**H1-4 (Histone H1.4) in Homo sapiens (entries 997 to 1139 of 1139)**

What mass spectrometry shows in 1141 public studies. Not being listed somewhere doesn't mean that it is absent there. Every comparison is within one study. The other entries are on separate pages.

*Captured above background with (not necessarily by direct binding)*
- V5-ATXN1 pull-down vs V5-EGFP pull-down, both after IFNα [anti-V5 pull-downs from human A549 cells expressing doxycycline-induced V5-tagged proteins]: quantified only in ATXN1 IFN (n=2)
- CD9-TurboID vs cytosolic TurboID, 30 min biotin [streptavidin pull-downs of biotinylated proteins from CD9-knockout human A549 lung epithelial cells]: 7.8x (n=3)
- CD9-TurboID vs cytosolic TurboID, 60 min biotin [streptavidin pull-downs of biotinylated proteins from CD9-knockout human A549 lung epithelial cells]: 4.5x (n=3)
- FLAG-PLIN5 pull-down vs FLAG-β-Gal pull-down [anti-FLAG pull-downs from human AC16 cardiomyocytes]: 6.5x (n=3)
- FLAG-PLIN5(Δ461-463) pull-down vs FLAG-β-Gal pull-down [anti-FLAG pull-downs from human AC16 cardiomyocytes]: 17x (n=3)
- StcE E447D pull-down vs unenriched lysate [StcE E447D mucin pull-downs from human Capan-2 pancreatic cancer cell lysate vs human Capan-2 pancreatic cancer cell lysate]: 16x (n=3)
- nanoparticle set A enrichment vs no nanoparticles [human cerebrospinal fluid peptides in the flow-through of mixed-mode anion exchange glycopeptide enrichment]: 15x (n=2)
- nanoparticle set B enrichment vs no nanoparticles [human cerebrospinal fluid peptides in the flow-through of mixed-mode anion exchange glycopeptide enrichment]: 3.7x (n=2)
- 10 µM EdU vs no EdU [EdU-labelled chromatin pull-downs from human cultured cells]: 3.4x (n=3)
- 1 µM EdU vs no EdU [EdU-labelled chromatin pull-downs from human cultured cells]: 3.9x (n=3)
- modified AMANZI A RNA pull-down vs sense control RNA pull-down [RNA pull-downs from nuclear extract of human cultured cells]: 3.9x (n=3)
- unmodified AMANZI A RNA pull-down vs sense control RNA pull-down [RNA pull-downs from nuclear extract of human cultured cells]: 5x (n=3)
- PHB2-BirA*-Flag pull-down vs BirA*-Flag alone [streptavidin pull-downs from human cultured cells expressing BirA*-Flag fusions]: 3.4x (n=3)
- HMGN5-GFP pull-down vs GFP alone [anti-GFP pull-downs from human Flp-In cells expressing GFP, induced with doxycycline]: 2.7x (n=3)
- METTL3-BirA* (C-terminal) pull-down vs BirA* alone [streptavidin BioID pull-downs from human HEK293 T-REx Flp-In cells]: 2.1x (n=4)
- METTL3-BirA* (C-terminal) pull-down vs NLS-BirA* [streptavidin BioID pull-downs from human HEK293 T-REx Flp-In cells]: 2.2x (n=4)
- TSR1-GFP pull-down vs untagged control [anti-GFP pull-downs from human HCT116 cells]: 9.6x (n=3)
- RIPK2-miniTurbo pull-down vs GFP-miniTurbo, both DMSO [streptavidin pull-downs of miniTurbo proximity labelling in human Flp-In T-REx 293 cells]: 2.3x (n=3)
- 3xFLAG-PDCD11 pull-down vs empty FLAG vector, with non-targeting siRNA [anti-FLAG pull-downs from human HEK293T cells]: 13x (n=3)
- 3xFLAG-RRP1B pull-down vs empty FLAG vector, with non-targeting siRNA [anti-FLAG pull-downs from human HEK293T cells]: 12x (n=3)
- nucleosome pull-down vs empty beads [streptavidin-bead pull-downs from human HEK293T cell lysate]: 68x (n=3)
- chromatosome (unmodified H1.2) pull-down vs empty beads [streptavidin-bead pull-downs from human HEK293T cell lysate]: 73x (n=3)
- CEP70 CC1-2 fragment pull-down vs RAF1 control pull-down [anti-FLAG pull-downs from human HEK293T cells transfected with N-terminal Strep-Flag-tagged constructs]: 4.9x (n=6)
- GFP-ZNF574 pull-down vs GFP alone [anti-GFP pull-downs from human HEK293T cells]: quantified only in ZNF574-GFP (n=3)
- FLAG-BAD pull-down vs empty vector pull-down [anti-FLAG pull-downs from human HKE3 colon cancer cells]: 3.5x (n=6)
- FLAG-AXL pull-down vs empty vector pull-down [anti-FLAG pull-downs from human HKE3 cells]: 2.3x (n=6)
- anti-DCAF1 pull-down vs IgG pull-down, VPR08 (150)-treated cells [immunoprecipitates from human JJN3 myeloma cells]: 2.3x (n=3)
- ERα pull-down vs IgG, both DMSO-treated [RIME pull-downs from human MCF-7 cells]: 2.1x (n=4)
- DPPA2 pull-down vs mouse IgG control, wild-type clones [RIME chromatin immunoprecipitations from human NCI-H661 lung cancer cells]: 2x (n=3)
- DPPA4 pull-down in wild-type vs DPPA2+4 double-knockout clones [RIME chromatin immunoprecipitations from human NCI-H661 lung cancer cells]: 5.2x (n=4)
- histone H3.3 wild-type pull-down vs control pull-down [anti-tag immunoprecipitates from human neural stem cells]: 5.7x (n=3)
- HPV16 E7 IP vs empty-vector IP [E7 co-immunoprecipitates from human normal oral keratinocytes transduced with HPV16 E7 or empty vector]: 2.1x (n=3)
- StcE E447D pull-down vs unenriched lysate [StcE E447D mucin pull-downs from human SK-BR-3 breast cancer cell lysate vs human SK-BR-3 breast cancer cell lysate]: 88x (n=3)
- FOSL1 pull-down vs control IgG [anti-FOSL1 immunoprecipitates from in vitro differentiated human Th17 cells derived from umbilical cord blood naive CD4+ T cells]: 2.5x (n=3)

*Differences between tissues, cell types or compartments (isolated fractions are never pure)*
- primary adipocytes vs stromal vascular fraction [Homo sapiens]: 14x lower (n=7)
- immune-enriched vs tumor-enriched cellular neighborhood [archival FFPE triple-negative breast cancer tissue, laser-microdissected cellular neighborhoods]: 2.2x higher (n=4)
- CAF secretome vs colorectal cancer cell secretome [Homo sapiens culture medium]: 1.5x lower (n=9)
- nucleus vs cytosol, resting cells [Homo sapiens CD4+ T cells]: 30x higher (n=3)
- nucleus vs cytoplasm in mock-infected cells [Homo sapiens cultured cells]: 290x higher (n=4)
- cultured fibroblasts vs cultured keratinocytes [Homo sapiens]: 4.1x lower (n=5)
- supermeres vs extracellular vesicle pellet, 2D culture [conditioned medium of human DiFi colorectal cancer cells]: 16x lower (n=3)
- supermeres vs extracellular vesicle pellet, 3D culture [conditioned medium of human DiFi colorectal cancer cells]: quantified only in EV pellet 3D (n=3)
- foreskin fibroblasts vs H9 embryonic stem cells [Homo sapiens]: 1.8x lower (n=3)
- foreskin fibroblasts vs HS980 embryonic stem cells [Homo sapiens]: 1.5x lower (n=3)
- nuclear vs cytoplasmic fraction, mock-infected [Homo sapiens foreskin fibroblasts]: 220x higher (n=3)
- tumor cell regions vs cancer-associated fibroblast regions [Homo sapiens]: 6.5x lower (n=3)
- immortalized HCMEC/D3 cells vs primary HBMVEC [Homo sapiens]: 1.8x higher (n=3)
- nuclear fraction vs cytoplasmic fraction [Homo sapiens HEK293F cells]: 26x higher (n=4)
- microsomes vs cell lysate [human HEK293T cells expressing cleavable epitope-tagged REEP5]: 3.7x higher (n=3)
- hepatic stellate cells vs hepatocytes [Homo sapiens]: 5.3x lower (n=3)
- HLE cells vs PH5CH hepatocytes [Homo sapiens]: 2.1x lower (n=3)
- HT-29 cells vs iPSCs [Homo sapiens]: 2x higher (n=3)
- liver sinusoidal endothelial cells vs hepatocytes [Homo sapiens]: 3.1x lower (n=3)
- MCF-7 vs HEK293 cells [Homo sapiens]: 3x lower (n=3)
- MoVes vs small EVs [extracellular vesicles from human MDA-MB-231 breast cancer cells]: 180x lower (n=3)
- monocytes vs CD8+ T cells [Homo sapiens]: 2.7x lower (n=4)
- nucleus vs cytosol [human neural stem cells]: 3x higher (n=4)
- ductal organoids vs exocrine tissue [Homo sapiens]: 5.3x lower (n=2)
- RKO cells vs iPSCs [Homo sapiens]: 1.9x higher (n=3)
- tumor cell compartment vs stroma compartment, primary tumor [Homo sapiens]: 10x higher (n=12)
- spinal cord vs cerebral cortex [formalin-fixed paraffin-embedded mid-gestation human fetal brain tissue (14-16 gestational weeks)]: 4.9x lower (n=6)
- whole adipose tissue vs stromal vascular fraction [Homo sapiens]: 2.9x lower (n=7)
- white matter vs cortex in control brain [laser-microdissected formalin-fixed post-mortem human brain tissue]: 4.5x higher (n=3)

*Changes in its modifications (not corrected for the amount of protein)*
- K106 acetylation (P10412): HDAC3 knockout with catalytically inactive HDAC3 vs wild type [human HAP1 cells]: 1.4x lower (n=3)
- K127 acetylation (P10412): MS-275 (3 µM, 24 h) vs untreated [human HAP1 cells]: 1.5x higher (n=3)
- K136 acetylation (P10412): MS-275 (3 µM, 24 h) vs untreated [human HAP1 cells]: 2.5x higher (n=3)
- K168 acetylation (P10412): MS-275 (3 µM, 24 h) vs untreated [human HAP1 cells]: 1.9x higher (n=3)
- K17 ubiquitylation (GlyGly on lysine) (P10412): atrial fibrillation vs sinus rhythm [left atrial appendage tissue of patients undergoing cardiac valve surgery]: 4.2x lower (n=3)
- K52 acetylation (P10412): HDAC3 knockout with catalytically inactive HDAC3 vs wild type [human HAP1 cells]: 1.4x lower (n=3)
- K63 acetylation (P10412): HDAC3 knockout with catalytically inactive HDAC3 vs wild type [human HAP1 cells]: 1.3x lower (n=3)
- S102 phosphorylation (P10412): DYRK1A(WT)-SFB overexpression vs parental [human RPE-1 retinal pigment epithelial cells]: 6.1x lower (n=4)
- S102 phosphorylation (P10412): kinase-dead DYRK1A(K188R)-SFB vs wild-type DYRK1A-SFB overexpression [human RPE-1 retinal pigment epithelial cells]: 4.8x higher (n=4)
- S104 phosphorylation (P10412): DYRK1A(WT)-SFB overexpression vs parental [human RPE-1 retinal pigment epithelial cells]: 6.8x lower (n=4)
- S104 phosphorylation (P10412): kinase-dead DYRK1A(K188R)-SFB vs wild-type DYRK1A-SFB overexpression [human RPE-1 retinal pigment epithelial cells]: 5.7x higher (n=4)
- S187 phosphorylation (P10412): MRTX1257 (24 h) vs DMSO [human NCI-H358 lung cancer cells]: 2.9x lower (n=4)
- S187 phosphorylation (P10412): vvDD-IL2 vaccinia virus infection vs mock [human PANC-1 pancreatic carcinoma cells]: 1.7x lower (n=4)
- S187 phosphorylation (P10412): USP7 inhibitor (2 h) vs untreated [human retinal pigment epithelial cells]: 1.5x lower (n=3)
- S187 phosphorylation (P10412): USP7 inhibitor (4 h) vs untreated [human retinal pigment epithelial cells]: 1.6x lower (n=2)
- S187 phosphorylation (P10412): okadaic acid vs untreated [human retinal pigment epithelial cells]: 1.8x lower (n=3)
- S2 phosphorylation (P10412): 24 h after ionizing irradiation vs not irradiated, scrambled shRNA [human ACHN kidney cancer cells with scrambled shRNA]: 2.6x lower (n=4)
- S2 phosphorylation (P10412): MitoQ vs untreated [human BE(2)-C MYCN-amplified neuroblastoma cells]: 8.3x higher (n=3)
- S2 phosphorylation (P10412): orthochromatic stage vs polychromatophilic stage [FACS-sorted erythroid cells from in vitro differentiation of human CD34+ hematopoietic stem and progenitor cells]: 3.4x lower (n=4)
- S2 phosphorylation (P10412): activation for 6 h vs unstimulated [human Jurkat T cells]: 3.3x higher (n=3)
- S2 phosphorylation (P10412): okadaic acid vs untreated [human retinal pigment epithelial cells]: 1.4x lower (n=3)
- S2 phosphorylation (P10412): 8 days vs 0 min of differentiation [human pluripotent stem cells differentiating into cerebral organoids]: 1.8x higher (n=4)
- S2 phosphorylation (P10412): LB-100 (4 µM, 12 h) vs untreated [human SW-480 colorectal adenocarcinoma cells]: 2.4x higher (n=4)
- S27 phosphorylation (P10412): USP7 inhibitor (4 h) vs untreated [human retinal pigment epithelial cells]: 1.4x higher (n=2)
- S27 phosphorylation (P10412): okadaic acid vs untreated [human retinal pigment epithelial cells]: 5.6x higher (n=3)
- S36 phosphorylation (P10412): Salmonella infection (2 h) vs uninfected [human HCT116 cells]: 1.8x lower (n=3)
- S36 phosphorylation (P10412): activation for 6 h vs unstimulated [human Jurkat T cells]: 3.9x higher (n=3)
- S36 phosphorylation (P10412): activation for 18 h vs unstimulated [human Jurkat T cells]: 2.4x higher (n=3)
- S36 phosphorylation (P10412): PIM3 overexpression vs control [human liver cancer cells]: 2.2x higher (n=3)
- S36 phosphorylation (P10412): 18 nM carfilzomib (24 h) vs DMSO [human MM.1S multiple myeloma cells]: 8.3x higher (n=3)
- S36 phosphorylation (P10412): 4 days vs 0 min of differentiation [human pluripotent stem cells differentiating into cerebral organoids]: 1.5x higher (n=4)
- S36 phosphorylation (P10412): 8 days vs 0 min of differentiation [human pluripotent stem cells differentiating into cerebral organoids]: 1.7x higher (n=4)
- S55 phosphorylation (P10412): DYRK1A(WT)-SFB overexpression vs parental [human RPE-1 retinal pigment epithelial cells]: 3.1x lower (n=4)
- S55 phosphorylation (P10412): kinase-dead DYRK1A(K188R)-SFB vs wild-type DYRK1A-SFB overexpression [human RPE-1 retinal pigment epithelial cells]: 1.5x higher (n=4)
- S55 phosphorylation (P10412): 4 days vs 0 min of differentiation [human pluripotent stem cells differentiating into cerebral organoids]: 1.7x higher (n=4)
- S55 phosphorylation (P10412): 8 days vs 0 min of differentiation [human pluripotent stem cells differentiating into cerebral organoids]: 2x higher (n=4)
- T146 phosphorylation (P10412): 30 min anti-IgM stimulation vs unstimulated, both with DMSO solvent [human BL-2 Burkitt lymphoma cells]: 2.2x lower (n=2)
- T146 phosphorylation (P10412): MRTX1257 (24 h) vs DMSO [human NCI-H358 lung cancer cells]: 3x lower (n=4)
- T146 phosphorylation (P10412): activation for 15 min vs unstimulated [human Jurkat T cells]: 3.2x lower (n=3)
- T146 phosphorylation (P10412): activation for 6 h vs unstimulated [human Jurkat T cells]: 3.1x higher (n=3)
- T146 phosphorylation (P10412): activation for 18 h vs unstimulated [human Jurkat T cells]: 2.1x lower (n=3)
- T146 phosphorylation (P10412): vvDD-IL2 vaccinia virus infection vs mock [human PANC-1 pancreatic carcinoma cells]: 2.4x lower (n=4)
- T146 phosphorylation (P10412): copanlisib (24 h) vs vehicle control (24 h) [human pancreatic ductal adenocarcinoma cells]: 3.2x lower (n=3)
- T146 phosphorylation (P10412): copanlisib plus subasumstat (24 h) vs vehicle control (24 h) [human pancreatic ductal adenocarcinoma cells]: 3.5x lower (n=3)
- T146 phosphorylation (P10412): USP7 inhibitor (2 h) vs untreated [human retinal pigment epithelial cells]: 1.4x lower (n=3)
- T146 phosphorylation (P10412): USP7 inhibitor (4 h) vs untreated [human retinal pigment epithelial cells]: 1.4x lower (n=2)
- T146 phosphorylation (P10412): okadaic acid vs untreated [human retinal pigment epithelial cells]: 2.1x lower (n=3)
- T146 phosphorylation (P10412): DYRK1A(WT)-SFB overexpression vs parental [human RPE-1 retinal pigment epithelial cells]: 6.6x lower (n=4)
- T146 phosphorylation (P10412): kinase-dead DYRK1A(K188R)-SFB vs wild-type DYRK1A-SFB overexpression [human RPE-1 retinal pigment epithelial cells]: 7.3x higher (n=4)
- T146 phosphorylation (P10412): 8 days vs 0 min of differentiation [human pluripotent stem cells differentiating into cerebral organoids]: 1.3x higher (n=4)
- T146 phosphorylation (P10412): MRTX1257 (24 h) vs DMSO [human SW837 colorectal cancer cells]: 1.5x lower (n=4)
- T18 phosphorylation (P10412): hypoxia and glucose deprivation vs normoxia and glucose-replete [human 5637 bladder cancer cells]: 19x lower (n=3)
- T18 phosphorylation (P10412): HBSS starvation (1 h) vs fed DMEM [human A549 cells]: 2.1x lower (n=6)
- T18 phosphorylation (P10412): 30 min anti-IgM stimulation vs unstimulated, both with DMSO solvent [human BL-2 Burkitt lymphoma cells]: 1.6x lower (n=2)
- T18 phosphorylation (P10412): orthochromatic stage vs polychromatophilic stage [FACS-sorted erythroid cells from in vitro differentiation of human CD34+ hematopoietic stem and progenitor cells]: 3.8x lower (n=4)
- T18 phosphorylation (P10412): osimertinib-resistant AZR4 vs sensitive parental, both treated with 50 nM osimertinib for 1 h [human H1975 lung adenocarcinoma cells]: 2.2x lower (n=3)
- T18 phosphorylation (P10412): MRTX1257 (24 h) vs DMSO [human NCI-H358 lung cancer cells]: 3.3x lower (n=4)
- T18 phosphorylation (P10412): Salmonella infection (30 min) vs uninfected [human HCT116 cells]: 3.7x lower (n=3)
- T18 phosphorylation (P10412): Salmonella infection (2 h) vs uninfected [human HCT116 cells]: 2.6x lower (n=3)
- T18 phosphorylation (P10412): monkeypox virus infection (24 h) vs mock [human foreskin fibroblast HFF-1 cells]: quantified only in mock 24 h (n=5)
- T18 phosphorylation (P10412): activation for 6 h vs unstimulated [human Jurkat T cells]: 2.7x higher (n=3)
- T18 phosphorylation (P10412): MRTX1257 (24 h) vs DMSO [human MIA PaCa-2 pancreatic cancer cells]: 3.1x lower (n=4)
- T18 phosphorylation (P10412): vvDD-IL2 vaccinia virus infection vs mock [human PANC-1 pancreatic carcinoma cells]: 1.9x lower (n=4)
- T18 phosphorylation (P10412): copanlisib (24 h) vs vehicle control (24 h) [human pancreatic ductal adenocarcinoma cells]: 3.2x lower (n=3)
- T18 phosphorylation (P10412): copanlisib plus subasumstat (24 h) vs vehicle control (24 h) [human pancreatic ductal adenocarcinoma cells]: 2.9x lower (n=3)
- T18 phosphorylation (P10412): USP7 inhibitor (2 h) vs untreated [human retinal pigment epithelial cells]: 1.4x lower (n=3)
- T18 phosphorylation (P10412): USP7 inhibitor (4 h) vs untreated [human retinal pigment epithelial cells]: 1.4x lower (n=2)
- T18 phosphorylation (P10412): okadaic acid vs untreated [human retinal pigment epithelial cells]: 1.8x lower (n=3)
- T18 phosphorylation (P10412): DYRK1B-SFB overexpression (doxycycline, 36 h) vs DYRK1B control line [human RPE1 epithelial cells]: 4x lower (n=2)
- T18 phosphorylation (P10412): DYRK1A(WT)-SFB overexpression vs parental [human RPE-1 retinal pigment epithelial cells]: 4.7x lower (n=4)
- T18 phosphorylation (P10412): kinase-dead DYRK1A(K188R)-SFB vs wild-type DYRK1A-SFB overexpression [human RPE-1 retinal pigment epithelial cells]: 4.2x higher (n=4)
- T18 phosphorylation (P10412): LB-100 (4 µM, 12 h) vs untreated [human SW-480 colorectal adenocarcinoma cells]: 1.6x higher (n=4)
- T18 phosphorylation (P10412): MRTX1257 (24 h) vs DMSO [human SW837 colorectal cancer cells]: 1.7x lower (n=4)
- T18 phosphorylation (P10412): ionizing irradiation vs untreated, urea lysis [human U2OS osteosarcoma cells]: 2.1x lower (n=3)
- T18 phosphorylation (P10412): ionizing irradiation vs untreated, RNA-Bee lysis [human U2OS osteosarcoma cells]: 2.1x lower (n=3)
- T4 phosphorylation (P10412): MitoQ vs untreated [human BE(2)-C MYCN-amplified neuroblastoma cells]: 4.6x higher (n=3)
- T4 phosphorylation (P10412): okadaic acid vs untreated [human retinal pigment epithelial cells]: 1.4x lower (n=3)
- T4 phosphorylation (P10412): DYRK1A(WT)-SFB overexpression vs parental [human RPE-1 retinal pigment epithelial cells]: 2.3x lower (n=4)
- T4 phosphorylation (P10412): kinase-dead DYRK1A(K188R)-SFB vs wild-type DYRK1A-SFB overexpression [human RPE-1 retinal pigment epithelial cells]: 1.7x higher (n=4)
- T4 phosphorylation (P10412): 8 days vs 0 min of differentiation [human pluripotent stem cells differentiating into cerebral organoids]: 1.9x higher (n=4)